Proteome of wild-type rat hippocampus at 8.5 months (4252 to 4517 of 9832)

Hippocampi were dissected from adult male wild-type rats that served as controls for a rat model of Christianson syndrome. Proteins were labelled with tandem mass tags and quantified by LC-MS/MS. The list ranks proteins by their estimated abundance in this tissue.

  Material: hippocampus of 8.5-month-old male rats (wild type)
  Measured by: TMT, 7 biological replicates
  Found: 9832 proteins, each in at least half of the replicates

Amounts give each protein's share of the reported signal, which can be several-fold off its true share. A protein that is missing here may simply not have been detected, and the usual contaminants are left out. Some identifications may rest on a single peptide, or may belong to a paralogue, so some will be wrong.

Gene	Protein name	Amount (ppm)
Ckm	Creatine kinase M-type	32
Pxn	Paxillin	32
Golm2	Protein GOLM2	32
Fars2	Phenylalanine--tRNA ligase, mitochondrial	32
Rell2	RELT-like protein 2	32
Ddr1		31
Nudcd2	NudC domain-containing protein 2	31
Ppil3	Peptidyl-prolyl cis-trans isomerase-like 3	31
Mrpl3	Large ribosomal subunit protein uL3m	31
Xpr1	Solute carrier family 53 member 1	31
Abracl		31
Pld2	Phospholipase	31
Snrk	SNF-related serine/threonine-protein kinase	31
Dact3	Dishevelled-binding antagonist of beta-catenin 3	31
Tspyl4		31
Deptor	DEP domain containing MTOR-interacting protein	31
Plekhb1		31
Dusp13b	Dual specificity protein phosphatase	31
Mrps28		31
Mfsd6	Major facilitator superfamily domain-containing protein 6	31
Sdf4	45 kDa calcium-binding protein	31
Kcmf1		31
Slc25a42	Mitochondrial coenzyme A transporter SLC25A42	31
Ttc39b	Tetratricopeptide repeat protein 39B	31
Ubr5	E3 ubiquitin-protein ligase UBR5	31
Dtnb	Dystrobrevin beta	31
Ctsz	Cathepsin Z	31
Scrg1	Scrapie-responsive protein 1	31
Aox1	aldehyde oxidase	31
Myo9a	Unconventional myosin-IXa	31
Kcnc3	Kv3.3c voltage gated potassium channel subunit splice variant C	31
Pja1		31
Akr1e2	1,5-anhydro-D-fructose reductase	31
Pla2g7		31
Ccdc90b	Coiled-coil domain-containing protein 90B, mitochondrial	31
Atg101	Autophagy-related protein 101	31
Il6st	Interleukin 6 cytokine family signal transducer	31
Tmem100	Transmembrane protein 100	31
Ndrg4	NDRG family member 4	31
Trip4	Activating signal cointegrator 1	31
Get1	Guided entry of tail-anchored proteins factor 1	31
Ighmbp2	Immunoglobulin mu DNA binding protein 2	31
Smim20	Small integral membrane protein 20	31
Ghitm	Growth hormone-inducible transmembrane protein	31
Sdf2l1	Stromal cell-derived factor 2-like 1	31
Cdc40		31
Stx5	Syntaxin-5	31
Abl1	Tyrosine-protein kinase	31
Kcna6	Potassium voltage-gated channel subfamily A member 6	31
Zc3h18	Zinc finger CCCH-type containing 18	31
Custos	Protein CUSTOS	31
Apod	Apolipoprotein D	31
Rbbp4		31
Lyrm4	LYR motif containing 4	31
Pcyt1a	Choline-phosphate cytidylyltransferase A	31
Pdcd4	Programmed cell death protein 4	30
Ssh2	protein-serine/threonine phosphatase	30
Rab29	Ras-related protein Rab	30
Fbxo22	F-box protein 22	30
Soga1		30
Fam234a	Protein FAM234A	30
Ptpdc1		30
Plrg1	Pleiotropic regulator 1	30
Sdhd	Succinate dehydrogenase [ubiquinone] cytochrome b small subunit, mitochondrial	30
Hrg	Histidine-rich glycoprotein	30
Xrn1	5'-3' exoribonuclease 1	30
Gnal	Guanine nucleotide-binding protein G(olf) subunit alpha	30
Rwdd4	RWD domain-containing protein 4	30
Trir	Telomerase RNA component interacting RNase	30
Cldn10	Claudin 10	30
Gng5	Guanine nucleotide-binding protein G(I)/G(S)/G(O) subunit gamma-5	30
Clcn2	Chloride channel protein 2	30
Mrpl38	Large ribosomal subunit protein mL38	30
Fdft1	Squalene synthase	30
Dcp1a	5'-(N(7)-methylguanosine 5'-triphospho)-[mRNA] hydrolase	30
Kcnh1	Voltage-gated delayed rectifier potassium channel KCNH1	30
Pter	N-acetyltaurine hydrolase	30
Mrpl45	Large ribosomal subunit protein mL45	30
Ints3	Integrator complex subunit 3	30
Uqcr11	Cytochrome b-c1 complex subunit 10	30
Mob2	MOB kinase activator 2	30
Fgfr1op2	FGFR1 oncogene partner 2 homolog	30
Gca	Grancalcin	30
Slc22a17	Solute carrier family 22 member 17	30
Coq10a	Coenzyme Q-binding protein COQ10 homolog B, mitochondrial	30
B2m	Beta-2-microglobulin	30
Adck1	AarF domain-containing protein kinase 1	30
Cnot10	CCR4-NOT transcription complex subunit 10	30
Arhgef10	Rho guanine nucleotide exchange factor 10	30
Cdc26	Anaphase-promoting complex subunit CDC26	30
Mtm1	Myotubularin	30
Usp39	Ubiquitin carboxyl-terminal hydrolase 39	30
Cers1	Growth differentiation factor 1	30
Map2k7		30
Os9	Protein OS-9	30
Ciao1	Probable cytosolic iron-sulfur protein assembly protein CIAO1	30
Dnajc27	DnaJ homolog subfamily C member 27	30
Galnt16	Polypeptide N-acetylgalactosaminyltransferase	30
Zpr1	Zinc finger protein ZPR1	30
Dcaf8	DDB1 and CUL4 associated factor 8	30
Gnpat	Dihydroxyacetone phosphate acyltransferase	30
Micall1	MICAL-like protein 1	30
Rela	Transcription factor p65	30
Samd4b	Sterile alpha motif domain containing 4B	30
Rint1	RAD50-interacting protein 1	30
Snrpf	Small nuclear ribonucleoprotein F	30
Grb14	Growth factor receptor-bound protein 14	30
Srgap1	SLIT-ROBO Rho GTPase-activating protein 1	30
Msi1	RNA-binding protein Musashi homolog 1	30
Snx9		30
Spock1	Sparc/osteonectin, cwcv and kazal like domains proteoglycan 1	30
Pcyt1b	choline-phosphate cytidylyltransferase	30
Cfdp1	Craniofacial development protein 1	30
Upf3b	UPF3B, regulator of nonsense mediated mRNA decay	30
Cds1	Phosphatidate cytidylyltransferase 1	30
Penk	Proenkephalin-A	30
Cplx3	Complexin 3	30
Amdhd2	N-acetylglucosamine-6-phosphate deacetylase	29
Krit1	Krev interaction trapped protein 1	29
Slc25a19	Mitochondrial thiamine pyrophosphate carrier	29
Pmm1		29
Mrps10		29
Rprd1a	Regulation of nuclear pre-mRNA domain-containing protein 1A	29
Mrps18b	Small ribosomal subunit protein mS40	29
Nap1l5	Nucleosome assembly protein 1-like 5	29
Phyhd1	Phytanoyl-CoA dioxygenase domain-containing protein 1	29
Ptpmt1	Phosphatidylglycerophosphatase and protein-tyrosine phosphatase 1	29
Tprkb	EKC/KEOPS complex subunit TPRKB	29
Clvs2	Clavesin-2	29
Mid1	E3 ubiquitin-protein ligase Midline-1	29
Gosr1	Golgi SNAP receptor complex member 1	29
Spata2	Spermatogenesis-associated protein 2	29
Ttc3	E3 ubiquitin-protein ligase TTC3	29
Bloc1s2	Biogenesis of lysosome-related organelles complex-1 subunit 2	29
Nckap1l	NCK associated protein 1 like	29
Dennd4c	DENN domain containing 4C	29
Dennd5b	DENN domain containing 5B	29
Ccn3	CCN family member 3	29
Hk2	Hexokinase-2	29
Akt2	non-specific serine/threonine protein kinase	29
Sepsecs		29
Lgals5	Galectin-5	29
Osbpl11		29
Lrrtm4	Leucine-rich repeat transmembrane neuronal protein 4	29
Snrpe	Small nuclear ribonucleoprotein E	29
Megf9	Multiple epidermal growth factor-like domains protein 9	29
Selenof	Selenoprotein F	29
Scn4b	Sodium channel regulatory subunit beta-4	29
Gemin5	Gem-associated protein 5	29
Afm	Afamin	29
Hmbs	hydroxymethylbilane synthase	29
Cubn	Cubilin	29
Arih2	E3 ubiquitin-protein ligase ARIH2	29
Stk11	Serine/threonine-protein kinase STK11	29
Irf2bpl	Interferon regulatory factor 2 binding protein-like	29
Ca14	carbonic anhydrase	29
Ankrd13a	Ankyrin repeat domain 13a	29
Cog5	Conserved oligomeric Golgi complex subunit 5	29
Snrpc	U1 small nuclear ribonucleoprotein C	29
Mrpl19	Large ribosomal subunit protein bL19m	29
Fntb	Protein farnesyltransferase subunit beta	29
Pdcl	Phosducin-like protein	29
Hacl1	2-hydroxyacyl-CoA lyase 1	29
Sptlc2	Serine palmitoyltransferase 2	29
Vps26c	Vacuolar protein sorting-associated protein 26C	29
Or2aa1	Olfactory receptor	29
Trim67	Tripartite motif-containing 67	29
Lamtor1	Ragulator complex protein LAMTOR1	29
Angel2	Angel homolog 2	29
Lrfn1	Leucine-rich repeat and fibronectin type III domain-containing protein 1	29
C2	Complement C2	29
Matn4	Matrilin 4	29
Tex264		29
Pnma2	PNMA family member 2	29
Pogz	Pogo transposable element with ZNF domain	29
Gcat	Glycine C-acetyltransferase	29
Klhl11	Kelch-like protein 11	29
Ddrgk1	DDRGK domain-containing protein 1	29
Cd34	CD34 antigen isoform 2	29
Disp2	Protein dispatched homolog 2	29
Letmd1	LETM1 domain containing 1	29
Fgf2	Fibroblast growth factor 2	28
Rtn4r	Reticulon-4 receptor	28
Zfand2b	AN1-type zinc finger protein 2B	28
Col4a2	Collagen type IV alpha 2 chain	28
Jph4		28
Apoa4	Apolipoprotein A-IV	28
Phyh	Phytanoyl-CoA dioxygenase, peroxisomal	28
Aagab	Alpha- and gamma-adaptin-binding protein p34	28
C2cd4c		28
Trim40	E3 ubiquitin ligase TRIM40	28
Cmip	C-Maf-inducing protein	28
RT1-A2	RT1 class I, A2	28
Igdcc4	Immunoglobulin superfamily DCC subclass member 4	28
Rps27l	Small ribosomal subunit protein eS27-like	28
Nup153	Nuclear pore complex protein Nup153	28
Nfkb1	Nuclear factor NF-kappa-B p105 subunit	28
Gigyf1	GRB10 interacting GYF protein 1	28
Dohh	Deoxyhypusine hydroxylase	28
Hmgb2	High mobility group protein B2	28
Hspa14	Heat shock 70 kDa protein 14	28
Pcid2	PCI domain-containing protein 2	28
Tp53bp2	Tumor protein p53 binding protein, 2	28
Bspry	B box and SPRY domain-containing protein	28
L1cam	Neural cell adhesion molecule L1	28
Arid1a	AT-rich interaction domain 1A	28
Smarcd1	SWI/SNF related, matrix associated, actin dependent regulator of chromatin, subfamily d, member 1	28
Usp13	Ubiquitin carboxyl-terminal hydrolase	28
Irs2	Insulin receptor substrate 2	28
Clstn2		28
Polr2e	DNA-directed RNA polymerases I, II, and III subunit RPABC1	28
Mrpl4	Large ribosomal subunit protein uL4m	28
Kctd3	Potassium channel tetramerization domain containing 3	28
Slc9a7	Sodium/hydrogen exchanger	28
Dpy19l3	Dpy-19 like C-mannosyltransferase 3	28
Tor1aip1	Torsin-1A-interacting protein 1	28
Txlna	Taxilin alpha	28
Upp1	Uridine phosphorylase	28
Crp	C-reactive protein	28
Mbnl2	Muscleblind-like protein 2	28
Arhgef40	Rho guanine nucleotide exchange factor 40	28
Psmd10	26S proteasome non-ATPase regulatory subunit 10	28
Plcb4	1-phosphatidylinositol 4,5-bisphosphate phosphodiesterase	28
Dus3l	tRNA-dihydrouridine(47) synthase [NAD(P)(+)]-like	28
Ppp1r37	Protein phosphatase 1 regulatory subunit 37	28
Eif4enif1	Eukaryotic translation initiation factor 4E nuclear import factor 1	28
Nup62	Nuclear pore glycoprotein p62	28
Klhl26	Kelch-like family member 26	28
Epm2a	Laforin	28
Sra1	Steroid receptor RNA activator 1	28
Slc43a2	Large neutral amino acids transporter small subunit 4	28
Eepd1	Endonuclease/exonuclease/phosphatase family domain-containing protein 1	28
Sh3bp4	SH3 domain-binding protein 4	28
Plxdc2	Plexin domain containing 2	28
Aktip	AKT-interacting protein	28
Kcnb1	Potassium voltage-gated channel subfamily B member 1	28
Garnl3	GTPase activating Rap/RanGAP domain-like 3	27
Ns5atp4	LOC361985 protein	27
Cog2	Conserved oligomeric Golgi complex subunit 2	27
Pgk2	Phosphoglycerate kinase	27
Cybc1	Cytochrome b-245 chaperone 1	27
Klhl9	Kelch-like 9 (Drosophila)	27
Nat8l	N-acetylaspartate synthetase	27
H4f3	H1.3 linker histone, cluster member	27
Sun2	Sad1 and UNC84 domain containing 2	27
Retreg2	Reticulophagy regulator family member 2	27
Tbc1d1	TBC1 domain family member 1	27
Mtmr3	Phosphatidylinositol-3,5-bisphosphate 3-phosphatase MTMR3	27
Golga1	Golgin subfamily A member 1	27
Clic6	Chloride intracellular channel protein 6	27
Cdr2l	Cerebellar degeneration-related protein 2-like	27
Chd5	Chromodomain-helicase-DNA-binding protein 5	27
Crabp1	Cellular retinoic acid-binding protein 1	27
Sec61b		27
Champ1		27
Rpa2	Replication protein A 32 kDa subunit	27
Aars2	Alanine--tRNA ligase, mitochondrial	27
Selenom	Selenoprotein M	27
Epha6	Ephrin type-A receptor 6	27
Ablim3	Actin binding LIM protein family, member 3	27
Fndc3a	Fibronectin type III domain containing 3a	27
Arhgdib		27
Cd2bp2	CD2 antigen cytoplasmic tail-binding protein 2	27
Sh3rf1	E3 ubiquitin-protein ligase SH3RF1	27
Acss3	Acyl-CoA synthetase short-chain family member 3, mitochondrial	27
Nol3	Nucleolar protein 3	27